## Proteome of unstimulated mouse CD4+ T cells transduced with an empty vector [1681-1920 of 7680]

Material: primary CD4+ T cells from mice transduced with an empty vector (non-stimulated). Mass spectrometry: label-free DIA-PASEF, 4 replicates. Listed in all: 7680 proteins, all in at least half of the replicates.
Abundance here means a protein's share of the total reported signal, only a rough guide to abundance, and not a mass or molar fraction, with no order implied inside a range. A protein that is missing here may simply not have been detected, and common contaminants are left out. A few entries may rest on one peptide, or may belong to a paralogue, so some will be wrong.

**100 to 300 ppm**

| Gene | Accession |
| --- | --- |
| Adprs | Q8CG72 |
| Atad1 | Q9D5T0 |
| Dok2 | O70469 |
| Drg2 | Q9QXB9 |
| Elac2 | Q80Y81 |
| Plin3 | Q9DBG5 |
| Plrg1 | Q922V4 |
| Rela | Q04207 |
| Timm13 | P62075 |
| Tomm70 | Q9CZW5 |
| Vmp1 | Q99KU0 |
| Wasf2 | Q8BH43 |

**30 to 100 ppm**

| Symbol | Protein id |
| --- | --- |
| Aak1 | Q3UHJ0 |
| Acaa1a | Q921H8 |
| Acap1 | Q8K2H4 |
| Acp6 | Q8BP40 |
| Acsl5 | Q8JZR0 |
| Acyp1 | P56376 |
| Adi1 | Q99JT9 |
| Afg3l2 | Q8JZQ2 |
| Agap2 | A0A5F8MPB7 |
| Agk | Q9ESW4 |
| Ak6 | Q8VCP8 |
| Akr1c13 | Q8VC28 |
| Ap1s1 | P61967 |
| Arhgap15 | Q811M1 |
| Arl3 | Q9WUL7 |
| Arpc1a | Q9R0Q6 |
| Arsb | P50429 |
| Asf1b | Q9DAP7 |
| Atp6v1e1 | P50518 |
| Aurkb | O70126 |
| Bak1 | O08734 |
| Bcap29 | Q61334 |
| Bcas2 | Q9D287 |
| Bcl2l13 | P59017 |
| Bcl7c | O08664 |
| Bri3bp | Q8BXV2 |
| Ccm2 | Q8K2Y9 |
| Cdipt | Q8VDP6 |
| Cdk2 | P97377 |
| Cdkn1b | P46414 |
| Chd1l | Q9CXF7 |
| Chmp2a | Q9DB34 |
| Chrac1 | Q9JKP8 |
| Ckap5 | A2AGT5 |
| Clp1 | Q99LI9 |
| Cops2 | P61202 |
| Cops6 | O88545 |
| Cpsf3 | Q9QXK7 |
| Crkl | P47941 |
| Cstf3 | Q99LI7 |
| Cul2 | Q9D4H8 |
| Cul4b | A2A432 |
| Cwc22 | Q8C5N3 |
| Dctn3 | Q9Z0Y1 |
| Ddx27 | Q921N6 |
| Dffa | O54786 |
| Dgka | O88673 |
| Dhrs1 | Q99L04 |
| Dis3 | Q9CSH3 |
| Dnajc11 | Q5U458 |
| Dnajc3 | Q91YW3 |
| Dnm1 | P39053 |
| Dnm3 | Q8BZ98 |
| Dnph1 | Q80VJ3 |
| Dpf2 | Q61103 |
| Eci1 | P42125 |
| Eed | A0A5F8MPX8 |
| Ehd3 | Q9QXY6 |
| Eif2b4 | D3Z780 |
| Eif2b5 | Q8CHW4 |
| Emc1 | Q8C7X2 |
| Eml2 | Q7TNG5 |
| Eml4 | Q3UMY5 |
| Eps15l1 | Q60902 |
| Exosc1 | Q9DAA6 |
| Exosc2 | Q8VBV3 |
| Exosc4 | Q921I9 |
| Exosc5 | Q9CRA8 |
| Exosc9 | Q9JHI7 |
| FAM120A | Q6A0A9 |
| Fbln1 | Q08879 |
| Fkbp8 | O35465 |
| Fth1 | P09528 |
| Fubp3 | A2AJ72 |
| Galk2 | Q68FH4 |
| Gatad2a | Q8CHY6 |
| Gbp7 | Q91Z40 |
| Gemin5 | Q8BX17 |
| Gfpt1 | P47856 |
| Gfus | P23591 |
| Gimap8 | Q75N62 |
| Git2 | E9PVA6 |
| Glg1 | Q61543 |
| Gsr | P47791 |
| Gtpbp1 | O08582 |
| Hacd3 | Q8K2C9 |
| Hells | Q60848 |
| Hibadh | Q99L13 |
| Hnrnph3 | D3YWT1 |
| Hspbp1 | Q99P31 |
| Htatsf1 | Q8BGC0 |
| Igfbp2 | P47877 |
| Imp4 | Q8VHZ7 |
| Iws1 | Q8C1D8 |
| Jpt2 | Q6PGH2 |
| Kif2a | P28740 |
| Kif5b | Q61768 |
| Kifc1 | Q9QWT9 |
| Krr1 | Q8BGA5 |
| Krtcap2 | Q5RL79 |
| Lars2 | Q8VDC0 |
| Lgals3bp | Q07797 |
| Lipa | Q9Z0M5 |
| Lpxn | Q99N69 |
| Lxn | P70202 |
| Ly9 | Q01965 |
| Lypla1 | P97823 |
| Magt1 | Q9CQY5 |
| Mapkapk2 | P49138 |
| Mcmbp | Q8R3C0 |
| Mecp2 | Q9Z2D6 |
| Mesd | Q9ERE7 |
| Mfsd10 | Q9D2V8 |
| Mical1 | Q8VDP3 |
| Mrpl37 | Q921S7 |
| Mrpl9 | Q99N94 |
| Mrps25 | Q9D125 |
| Mta1 | F8WHY8 |
| Mtatp6 | P00848 |
| Mthfd2 | P18155 |
| Mtx2 | O88441 |
| Myh14 | Q6URW6 |
| Naa25 | Q8BWZ3 |
| Naglu | O88325 |
| Ncoa5 | Q91W39 |
| Ndufa12 | Q7TMF3 |
| Ndufa7 | Q9Z1P6 |
| Ndufaf2 | Q59J78 |
| Ndufb5 | Q9CQH3 |
| Ndufs8 | Q8K3J1 |
| Ndufv3 | Q3U422 |
| Necap2 | Q9D1J1 |
| Nfatc2 | Q60591 |
| Noc2l | J3QK52 |
| Nrf1 | Q99K73 |
| Nubp2 | Q9R061 |
| Nup107 | Q8BH74 |
| Nup133 | Q8R0G9 |
| Nup214 | Q80U93 |
| Nup43 | P59235 |
| Nvl | Q9DBY8 |
| Ociad1 | Q9CRD0 |
| Oga | Q9EQQ9 |
| Pafah1b2 | Q61206 |
| Pck2 | Q8BH04 |
| Pdhx | Q8BKZ9 |
| Pdlim2 | Q8R1G6 |
| Pelp1 | Q9DBD5 |
| Pgam5 | Q8BX10 |
| Pgp | Q8CHP8 |
| Pgrmc1 | O55022 |
| Picalm | Q7M6Y3 |
| Pip4k2a | O70172 |
| Plaat3 | Q8R3U1 |
| Pmm2 | Q9Z2M7 |
| Pole3 | Q9JKP7 |
| Por | P37040 |
| Ppp6r1 | Q7TSI3 |
| Ppt1 | O88531 |
| Prpf4 | Q9DAW6 |
| Psmg2 | Q9EST4 |
| Ptpn18 | Q3V441 |
| Ptpn7 | Q8BUM3 |
| Pus1 | Q9WU56 |
| Ramac | Q9CQY2 |
| Rassf5 | Q5EBH1 |
| Rel | P15307 |
| Rida | P52760 |
| Riox2 | Q8CD15 |
| Rmnd5b | Q91YQ7 |
| Rnf2 | Q9CQJ4 |
| Rrbp1 | Q99PL5 |
| Rrp1 | P56183 |
| Rrp12 | Q6P5B0 |
| Rrp7a | Q9D1C9 |
| Sart1 | Q9Z315 |
| Sec11c | Q9D8V7 |
| Seh1l | Q8R2U0 |
| Sema4d | O09126 |
| Sh3gl1 | Q62419 |
| Shcbp1 | Q9Z179 |
| Sit1 | Q8C503 |
| Slc25a20 | Q9Z2Z6 |
| Smap2 | Q7TN29 |
| Smarcb1 | Q9Z0H3 |
| Smg7 | Q5RJH6 |
| Snx3 | O70492 |
| Srsf11 | F6RDI8 |
| Stag2 | A2AFF6 |
| Stat5b | P42232 |
| Stat6 | P52633 |
| Stim1 | P70302 |
| Sympk | Q80X82 |
| Taf12 | Q8VE65 |
| Tars2 | Q3UQ84 |
| Tbc1d10c | Q8C9V1 |
| Tbl3 | Q8C4J7 |
| Tfam | P40630 |
| Thumpd3 | P97770 |
| Thyn1 | Q91YJ3 |
| Tm9sf3 | Q9ET30 |
| Tmem167a | Q9CR64 |
| Tmem33 | Q9CR67 |
| Tmem43 | Q9DBS1 |
| Tnfaip8l2 | Q9D8Y7 |
| Tpd52l2 | Q9CYZ2 |
| Trac | P01849 |
| Trip13 | Q3UA06 |
| Trmt112 | Q9DCG9 |
| Tsfm | Q9CZR8 |
| Tsr1 | Q5SWD9 |
| Ubash3a | Q3V3E1 |
| Ube2e3 | P52483 |
| Ubl4a | P21126 |
| Ubqln1 | Q8R317 |
| Ufm1 | P61961 |
| Unc119b | Q8C4B4 |
| Uqcr10 | Q8R1I1 |
| Utp6 | Q8VCY6 |
| Vbp1 | P61759 |
| Vps26b | Q8C0E2 |
| Vps4b | P46467 |
| Wbp2 | P97765 |
| Wdr36 | Q3TA68 |
| Wdr76 | A6PWY4 |
| Zbp1 | Q9QY24 |
| Zc3h11a | Q6NZF1 |
| Zc3h15 | Q3TIV5 |